# dctn6.L (Dynactin subunit 6) in Xenopus laevis [Q6IRC3]

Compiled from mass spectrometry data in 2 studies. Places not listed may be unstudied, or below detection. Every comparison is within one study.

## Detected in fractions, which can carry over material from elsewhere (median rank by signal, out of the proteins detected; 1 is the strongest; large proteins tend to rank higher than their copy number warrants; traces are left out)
- egg extract, sucrose gradient fraction	#580 of 2000 (1 study)

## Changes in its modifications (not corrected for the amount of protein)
- S15 phosphorylation (Q6IRC3): Gwl depletion vs control antibody, at germinal vesicle breakdown, in progesterone-matured Xenopus laevis oocytes injected with HA-TRIM21 mRNA: 3.8× lower (n=5)
- S15 phosphorylation (Q6IRC3): Gwl depletion vs control antibody, 4 h after germinal vesicle breakdown, in progesterone-matured Xenopus laevis oocytes injected with HA-TRIM21 mRNA: 9.6× lower (n=5)